Title: RPL22L1, Uncharacterized protein, Sus scrofa [A0A287AGH0]

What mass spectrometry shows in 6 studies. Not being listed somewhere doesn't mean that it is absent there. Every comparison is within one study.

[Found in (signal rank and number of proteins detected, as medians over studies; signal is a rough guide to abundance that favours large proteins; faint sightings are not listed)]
* pancreas [#1400 of 6500 (2 studies, 760 to 2000)]
* liver [#1700 of 5600 (1 study)]
* ileum [#1300 of 3300 (1 study)]
* distal colon [#1700 of 3200 (1 study)]
* pancreatic ductal organoids [#3200 of 8300 (1 study)]
* anterior pituitary cells [#4000 of 6400 (1 study)]